## aroE (Shikimate dehydrogenase (NADP(+))) in Escherichia coli

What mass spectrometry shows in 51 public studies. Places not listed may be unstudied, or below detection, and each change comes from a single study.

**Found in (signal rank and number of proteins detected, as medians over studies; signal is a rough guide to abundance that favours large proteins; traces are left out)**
  cultured cells (Escherichia coli with Escherichia virus T7); no. 980 of 2700 (1 study)
  biofilm; no. 1000 of 2100 (2 studies, 840 to 1200)
  cultured cells; no. 970 of 1900 (42 studies, middle half 840 to 1100)
  cultured cells (Escherichia coli with Eggerthella lenta); no. 890 of 1300 (1 study)
  cultured cells (Escherichia coli with Escherichia phage hildybeyeler); no. 1500 of 2400 (1 study)
  biofilm (Proteus mirabilis with Escherichia coli); no. 2500 of 5300 (1 study)
  biofilm (Proteus mirabilis with Escherichia coli with Enterococcus faecalis); no. 2900 of 5700 (1 study)

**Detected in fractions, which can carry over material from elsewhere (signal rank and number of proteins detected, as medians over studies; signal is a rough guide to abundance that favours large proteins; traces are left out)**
  cultured cells, soluble fraction; no. 550 of 2100 (1 study)

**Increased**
  aerobic vs anaerobic growth, wild type [uropathogenic Escherichia coli CFT073 cells grown in MOPS glucose minimal medium]: 1.5× (n=3)
  90 min outgrowth vs stationary phase (0 min) [Escherichia coli K-12 cells growing in LB]: 1.8× (n=2)
  mnmA deletion vs wild type [Escherichia coli BW25113 cells grown anaerobically in LB with nitrate]: 1.8× (n=3)